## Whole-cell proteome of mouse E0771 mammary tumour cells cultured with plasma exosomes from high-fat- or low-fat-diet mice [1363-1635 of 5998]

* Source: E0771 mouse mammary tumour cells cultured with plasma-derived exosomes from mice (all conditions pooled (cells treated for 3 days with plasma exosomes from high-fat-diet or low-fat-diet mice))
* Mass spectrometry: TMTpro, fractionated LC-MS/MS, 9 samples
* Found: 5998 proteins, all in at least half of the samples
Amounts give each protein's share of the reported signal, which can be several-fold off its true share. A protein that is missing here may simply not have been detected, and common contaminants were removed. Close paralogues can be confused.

Hmgn2 (Non-histone chromosomal protein HMG-17): 0.015%; Polr2c (DNA-directed RNA polymerase II subunit RPB3): 0.015%; Melk (Maternal embryonic leucine zipper kinase): 0.015%; Camk2d (Calcium/calmodulin-dependent protein kinase type II subunit delta): 0.015%; Zcchc8 (Zinc finger CCHC domain-containing protein 8): 0.015%; Abcb1b (ATP-dependent translocase ABCB1): 0.015%; Trap1 (Heat shock protein 75 kDa, mitochondrial): 0.015%; Zmym2 (Zinc finger MYM-type protein 2): 0.015%; Cbx8 (Chromobox protein homolog 8): 0.015%; Ptk2 (Focal adhesion kinase 1): 0.015%; Ipo4 (Importin-4): 0.015%; Zhx2 (Zinc fingers and homeoboxes protein 2): 0.015%; Sod2 (Superoxide dismutase [Mn], mitochondrial): 0.015%; Mdc1 (Mediator of DNA damage checkpoint protein 1): 0.015%; Cog3 (Conserved oligomeric Golgi complex subunit 3): 0.015%; Copb2 (Coatomer subunit beta'): 0.015%; Bag6 (Large proline-rich protein BAG6): 0.015%; Mesd (LRP chaperone MESD): 0.015%.
Incenp (Inner centromere protein): 0.015%; Erh (Enhancer of rudimentary homolog): 0.015%; Eif4g3 (Eukaryotic translation initiation factor 4 gamma 3): 0.015%; Nek7 (Serine/threonine-protein kinase Nek7): 0.015%; Polr2d (DNA-directed RNA polymerase II subunit RPB4): 0.015%; Nup58 (Nucleoporin p58/p45): 0.015%; Cops7a (COP9 signalosome complex subunit 7a): 0.015%; Map2k4 (Dual specificity mitogen-activated protein kinase kinase 4): 0.015%; Eps8l2 (Epidermal growth factor receptor kinase substrate 8-like protein 2): 0.015%; Dennd2a (DENN domain-containing protein 2A): 0.015%; Nomo1 (BOS complex subunit NOMO1): 0.015%; H1-3 (Histone H1.3): 0.015%; Nop9 (Nucleolar protein 9): 0.015%; Washc5 (WASH complex subunit 5): 0.015%; Atp5po (ATP synthase peripheral stalk subunit OSCP, mitochondrial): 0.015%; Crip2 (Cysteine-rich protein 2): 0.015%; Ankrd17 (Ankyrin repeat domain-containing protein 17): 0.015%; Ezh2 (Histone-lysine N-methyltransferase EZH2): 0.015%.
Ercc3 (General transcription and DNA repair factor IIH helicase/translocase subunit XPB): 0.015%; Exosc9 (Exosome complex component RRP45): 0.015%; Col5a1 (Collagen alpha-1(V) chain): 0.015%; Arfgap1 (ADP-ribosylation factor GTPase-activating protein 1): 0.015%; Dpp3 (Dipeptidyl peptidase 3): 0.015%; Plod1 (Procollagen-lysine,2-oxoglutarate 5-dioxygenase 1): 0.015%; Dazap1 (DAZ-associated protein 1): 0.015%; Galnt2 (Polypeptide N-acetylgalactosaminyltransferase 2): 0.015%; Fxr2 (RNA-binding protein FXR2): 0.015%; Cox19 (Cytochrome c oxidase assembly protein COX19): 0.015%; Ercc6l (DNA excision repair protein ERCC-6-like): 0.015%; Eif2b4 (Translation initiation factor eIF2B subunit delta): 0.015%; Sh3gl1 (Endophilin-A2): 0.015%; Ephx1 (Epoxide hydrolase 1): 0.015%; Cyrib (CYFIP-related Rac1 interactor B): 0.015%; Tbcd (Tubulin-specific chaperone D): 0.015%; Cyc1 (Cytochrome c1, heme protein, mitochondrial): 0.015%; Cux1 (Homeobox protein cut-like 1): 0.015%.
Cd9 (CD9 antigen): 0.015%; Mepce (7SK snRNA methylphosphate capping enzyme): 0.015%; Bod1l (Biorientation of chromosomes in cell division protein 1-like 1): 0.015%; Sun1 (SUN domain-containing protein 1): 0.015%; Fkbp5 (Peptidyl-prolyl cis-trans isomerase FKBP5): 0.015%; Cdc40 (Pre-mRNA-processing factor 17): 0.015%; Dpf2 (Zinc finger protein ubi-d4): 0.015%; Sfswap (Splicing factor, suppressor of white-apricot homolog): 0.015%; Ostf1 (Osteoclast-stimulating factor 1): 0.015%; Adk (Adenosine kinase): 0.015%; Hook3 (Protein Hook homolog 3): 0.015%; Ppp1r2 (Protein phosphatase inhibitor 2): 0.015%; Cdk4 (Cyclin-dependent kinase 4): 0.015%; Tfip11 (Tuftelin-interacting protein 11): 0.015%; Utp14a (U3 small nucleolar RNA-associated protein 14 homolog A): 0.015%; Vps4b (Vacuolar protein sorting-associated protein 4B): 0.015%; Gga1 (ADP-ribosylation factor-binding protein GGA1): 0.015%; Ndufs2 (NADH dehydrogenase [ubiquinone] iron-sulfur protein 2, mitochondrial): 0.015%.
Rfc5 (Replication factor C subunit 5): 0.015%; Myo1c (Unconventional myosin-Ic): 0.015%; Ddi2 (Protein DDI1 homolog 2): 0.015%; Prim2 (DNA primase large subunit): 0.015%; Snrpd3 (Small nuclear ribonucleoprotein Sm D3): 0.015%; Trmt1l (tRNA (guanine(27)-N(2))-dimethyltransferase): 0.015%; Arpp19 (cAMP-regulated phosphoprotein 19): 0.015%; Ciapin1 (Anamorsin): 0.015%; Alg5 (Dolichyl-phosphate beta-glucosyltransferase): 0.015%; Fkbp3 (Peptidyl-prolyl cis-trans isomerase FKBP3): 0.015%; Mkln1 (Muskelin): 0.014%; Adrm1 (Proteasomal ubiquitin receptor ADRM1): 0.014%; Setd2 (Histone-lysine N-methyltransferase SETD2): 0.014%; Me2 (NAD-dependent malic enzyme, mitochondrial): 0.014%; Lrrc47 (Leucine-rich repeat-containing protein 47): 0.014%; Pgls (6-phosphogluconolactonase): 0.014%; Scaf8 (SR-related and CTD-associated factor 8): 0.014%; Tomm34 (Mitochondrial import receptor subunit TOM34): 0.014%.
P3h1 (Prolyl 3-hydroxylase 1): 0.014%; Arfgef2 (Brefeldin A-inhibited guanine nucleotide-exchange protein 2): 0.014%; Vps29 (Vacuolar protein sorting-associated protein 29): 0.014%; Rnaseh2a (Ribonuclease H2 subunit A): 0.014%; Elp3 (Elongator complex protein 3): 0.014%; Elp4 (Elongator complex protein 4): 0.014%; Fermt2 (Fermitin family homolog 2): 0.014%; Srpk1 (SRSF protein kinase 1): 0.014%; Kdm3a (Lysine-specific demethylase 3A): 0.014%; Arhgef7 (Rho guanine nucleotide exchange factor 7): 0.014%; Ctsb (Cathepsin B): 0.014%; Sltm (SAFB-like transcription modulator): 0.014%; Clasp2 (CLIP-associating protein 2): 0.014%; Inppl1 (Phosphatidylinositol 3,4,5-trisphosphate 5-phosphatase 2): 0.014%; Bicd2 (Protein bicaudal D homolog 2): 0.014%; Rcor2 (REST corepressor 2): 0.014%; Taf10 (Transcription initiation factor TFIID subunit 10): 0.014%; Atn1 (Atrophin-1): 0.014%.
Mmut (Methylmalonyl-CoA mutase, mitochondrial): 0.014%; Ufsp2 (Ufm1-specific protease 2): 0.014%; Phrf1 (PHD and RING finger domain-containing protein 1): 0.014%; Ppp1r8 (Nuclear inhibitor of protein phosphatase 1): 0.014%; Acsf2 (Medium-chain acyl-CoA ligase ACSF2, mitochondrial): 0.014%; Ube2d3/Ube2d2/Ube2d1 (Ubiquitin-conjugating enzyme E2 D3): 0.014%; Usp15 (Ubiquitin carboxyl-terminal hydrolase 15): 0.014%; Trip10 (Cdc42-interacting protein 4): 0.014%; Mprip (Myosin phosphatase Rho-interacting protein): 0.014%; Cul2 (Cullin-2): 0.014%; Ndufb9 (NADH dehydrogenase [ubiquinone] 1 beta subcomplex subunit 9): 0.014%; Cox6b1 (Cytochrome c oxidase subunit 6B1): 0.014%; Ubqln4 (Ubiquilin-4): 0.014%; Map7d1 (MAP7 domain-containing protein 1): 0.014%; Pard3 (Partitioning defective 3 homolog): 0.014%; Mcmbp (Mini-chromosome maintenance complex-binding protein): 0.014%; Trim33 (E3 ubiquitin-protein ligase TRIM33): 0.014%; Fkbp15 (FK506-binding protein 15): 0.014%.
Syne3 (Nesprin-3): 0.014%; Pop4 (Ribonuclease P protein subunit p29): 0.014%; Rras (Ras-related protein R-Ras): 0.014%; Cdca8 (Borealin): 0.014%; Dctn2 (Dynactin subunit 2): 0.014%; Surf2 (Surfeit locus protein 2): 0.014%; Fam98a (Protein FAM98A): 0.014%; Mad1l1 (Mitotic spindle assembly checkpoint protein MAD1): 0.014%; Golga5 (Golgin subfamily A member 5): 0.014%; Mt1 (Metallothionein-1): 0.014%; Pmpcb (Mitochondrial-processing peptidase subunit beta): 0.014%; Aebp1 (Adipocyte enhancer-binding protein 1): 0.014%; Pcnp (PEST proteolytic signal-containing nuclear protein): 0.014%; Utp23 (rRNA-processing protein UTP23 homolog): 0.014%; Dcakd (Dephospho-CoA kinase domain-containing protein): 0.014%; Capns1 (Calpain small subunit 1): 0.014%; Kpna6 (Importin subunit alpha-7): 0.014%; Pelp1 (Proline-, glutamic acid- and leucine-rich protein 1): 0.014%.
Prkaca (cAMP-dependent protein kinase catalytic subunit alpha): 0.014%; Niban2 (Protein Niban 2): 0.014%; Ublcp1 (Ubiquitin-like domain-containing CTD phosphatase 1): 0.014%; Dnajc2 (DnaJ homolog subfamily C member 2): 0.014%; Irf2bp1 (Interferon regulatory factor 2-binding protein 1): 0.014%; Apool (MICOS complex subunit Mic27): 0.014%; Usp36 (Ubiquitin carboxyl-terminal hydrolase 36): 0.014%; Pnpt1 (Polyribonucleotide nucleotidyltransferase 1, mitochondrial): 0.014%; Akap12 (A-kinase anchor protein 12): 0.014%; Esyt1 (Extended synaptotagmin-1): 0.014%; Aldh9a1 (4-trimethylaminobutyraldehyde dehydrogenase): 0.014%; Casp8 (Caspase-8): 0.014%; Cstf2 (Cleavage stimulation factor subunit 2): 0.014%; Glg1 (Golgi apparatus protein 1): 0.014%; Tbk1 (Serine/threonine-protein kinase TBK1): 0.014%; Nln (Neurolysin, mitochondrial): 0.014%; Psmc4 (26S proteasome regulatory subunit 6B): 0.014%; Bbx (HMG box transcription factor BBX): 0.014%.
Polr1e (DNA-directed RNA polymerase I subunit RPA49): 0.014%; Pkn2 (Serine/threonine-protein kinase N2): 0.014%; Ube3c (Ubiquitin-protein ligase E3C): 0.014%; Zc3h18 (Zinc finger CCCH domain-containing protein 18): 0.014%; Dab2 (Disabled homolog 2): 0.014%; Nsdhl (Sterol-4-alpha-carboxylate 3-dehydrogenase, decarboxylating): 0.014%; Rock1 (Rho-associated protein kinase 1): 0.014%; Afg3l2 (Mitochondrial inner membrane m-AAA protease component AFG3L2): 0.014%; Ccdc124 (Coiled-coil domain-containing protein 124): 0.014%; Lrpap1 (Alpha-2-macroglobulin receptor-associated protein): 0.014%; Trim47 (E3 ubiquitin-protein ligase TRIM47): 0.014%; Mrps17 (Small ribosomal subunit protein uS17m): 0.014%; Wdr75 (WD repeat-containing protein 75): 0.014%; Glrx3 (Glutaredoxin-3): 0.014%; Crip1 (Cysteine-rich protein 1): 0.013%; Mrpl3 (Large ribosomal subunit protein uL3m): 0.013%; Cul5 (Cullin-5): 0.013%; Racgap1 (Rac GTPase-activating protein 1): 0.013%.
Plcg1 (1-phosphatidylinositol 4,5-bisphosphate phosphodiesterase gamma-1): 0.013%; Adam10 (Disintegrin and metalloproteinase domain-containing protein 10): 0.013%; Gsr (Glutathione reductase, mitochondrial): 0.013%; Rnf114 (E3 ubiquitin-protein ligase RNF114): 0.013%; Isg20l2 (Interferon-stimulated 20 kDa exonuclease-like 2): 0.013%; Gba1 (Lysosomal acid glucosylceramidase): 0.013%; Erlec1 (Endoplasmic reticulum lectin 1): 0.013%; Ubap1 (Ubiquitin-associated protein 1): 0.013%; Piezo1 (Piezo-type mechanosensitive ion channel component 1): 0.013%; Ankle2 (Ankyrin repeat and LEM domain-containing protein 2): 0.013%; Gemin6 (Gem-associated protein 6): 0.013%; Rpl18 (Large ribosomal subunit protein eL18): 0.013%; Diaph1 (Protein diaphanous homolog 1): 0.013%; Scrib (Protein scribble homolog): 0.013%; Lsg1 (Large subunit GTPase 1 homolog): 0.013%; Atp13a1 (Endoplasmic reticulum transmembrane helix translocase): 0.013%; Ddx6 (Probable ATP-dependent RNA helicase DDX6): 0.013%; Ctr9 (RNA polymerase-associated protein CTR9 homolog): 0.013%.
Hbs1l (HBS1-like protein): 0.013%; Epb41l1 (Band 4.1-like protein 1): 0.013%; Epn2 (Epsin-2): 0.013%; Mgst1 (Microsomal glutathione S-transferase 1): 0.013%; Ttf2 (Transcription termination factor 2): 0.013%; Pus7l (Pseudouridylate synthase PUS7L): 0.013%; Ylpm1 (YLP motif-containing protein 1): 0.013%; Gins1 (DNA replication complex GINS protein PSF1): 0.013%; Ndufa9 (NADH dehydrogenase [ubiquinone] 1 alpha subcomplex subunit 9, mitochondrial): 0.013%; Ppic (Peptidyl-prolyl cis-trans isomerase C): 0.013%; Dnajc21 (DnaJ homolog subfamily C member 21): 0.013%; Opa1 (Dynamin-like GTPase OPA1, mitochondrial): 0.013%; Nme1 (Nucleoside diphosphate kinase A): 0.013%; Lsm14a (Protein LSM14 homolog A): 0.013%; Ddx3y (ATP-dependent RNA helicase DDX3Y): 0.013%; Ddx10 (Probable ATP-dependent RNA helicase DDX10): 0.013%; Emg1 (Ribosomal RNA small subunit methyltransferase NEP1): 0.013%; Cip2a (Protein CIP2A): 0.013%.
Rcor1 (REST corepressor 1): 0.013%; Pym1 (Partner of Y14 and mago): 0.013%; Colgalt1 (Procollagen galactosyltransferase 1): 0.013%; Prp4k (Serine/threonine-protein kinase PRP4 homolog): 0.013%; Sun2 (SUN domain-containing protein 2): 0.013%; Iws1 (Protein IWS1 homolog): 0.013%; Chtf18 (Chromosome transmission fidelity protein 18 homolog): 0.013%; Snx3 (Sorting nexin-3): 0.013%; Dpysl2 (Dihydropyrimidinase-related protein 2): 0.013%; Mrpl28 (Large ribosomal subunit protein bL28m): 0.013%; Dhx29 (ATP-dependent RNA helicase DHX29): 0.013%; Shc1 (SHC-transforming protein 1): 0.013%; Gar1 (H/ACA ribonucleoprotein complex subunit 1): 0.013%; Cat (Catalase): 0.013%; Hagh (Hydroxyacylglutathione hydrolase, mitochondrial): 0.013%; Rprd1b (Regulation of nuclear pre-mRNA domain-containing protein 1B): 0.013%; Spen (Msx2-interacting protein): 0.013%; Zzef1 (Zinc finger ZZ-type and EF-hand domain-containing protein 1): 0.013%.
Cpsf2 (Cleavage and polyadenylation specificity factor subunit 2): 0.013%; Fip1l1 (Pre-mRNA 3'-end-processing factor FIP1): 0.013%; Prrc2b (Protein PRRC2B): 0.013%; Ndufb10 (NADH dehydrogenase [ubiquinone] 1 beta subcomplex subunit 10): 0.013%; Trmt5 (tRNA (guanine(37)-N(1))-methyltransferase): 0.013%; Gstm2 (Glutathione S-transferase Mu 2): 0.013%; Sh3pxd2b (SH3 and PX domain-containing protein 2B): 0.013%; Ankfy1 (Rabankyrin-5): 0.013%; Diaph3 (Protein diaphanous homolog 3): 0.013%; Jmjd6 (Bifunctional arginine demethylase and lysyl-hydroxylase JMJD6): 0.013%; Elac2 (Zinc phosphodiesterase ELAC protein 2): 0.013%; Kdm3b (Lysine-specific demethylase 3B): 0.013%; Nom1 (Nucleolar MIF4G domain-containing protein 1): 0.013%; Tmem43 (Transmembrane protein 43): 0.013%; Arhgap1 (Rho GTPase-activating protein 1): 0.013%; Gsto1 (Glutathione S-transferase omega-1): 0.013%; Fndc3b (Fibronectin type III domain-containing protein 3B): 0.013%; Ndufs6 (NADH dehydrogenase [ubiquinone] iron-sulfur protein 6, mitochondrial): 0.013%.
Tsfm (Elongation factor Ts, mitochondrial): 0.013%; Rexo4 (RNA exonuclease 4): 0.013%; Polr1c (DNA-directed RNA polymerases I and III subunit RPAC1): 0.013%; Larp7 (La-related protein 7): 0.013%; Snap29 (Synaptosomal-associated protein 29): 0.013%; Mad2l1 (Mitotic spindle assembly checkpoint protein MAD2A): 0.013%; Cmtr1 (Cap-specific mRNA (nucleoside-2'-O-)-methyltransferase 1): 0.013%; Rae1 (mRNA export factor): 0.013%; Afg3l1 (Mitochondrial inner membrane m-AAA protease component AFG3L1): 0.013%; Uqcrb (Cytochrome b-c1 complex subunit 7): 0.013%; Dlg1 (Disks large homolog 1): 0.013%; Afg2a (ATPase family gene 2 protein homolog A): 0.013%; Znrd2 (Protein ZNRD2): 0.013%; Champ1 (Chromosome alignment-maintaining phosphoprotein 1): 0.013%; Mrpl12 (Large ribosomal subunit protein bL12m): 0.013%; Enoph1 (Enolase-phosphatase E1): 0.012%; Sdcbp (Syntenin-1): 0.012%; Psmd13 (26S proteasome non-ATPase regulatory subunit 13): 0.012%.
Hibadh (3-hydroxyisobutyrate dehydrogenase, mitochondrial): 0.012%; Rabep2 (Rab GTPase-binding effector protein 2): 0.012%; Pola1 (DNA polymerase alpha catalytic subunit): 0.012%.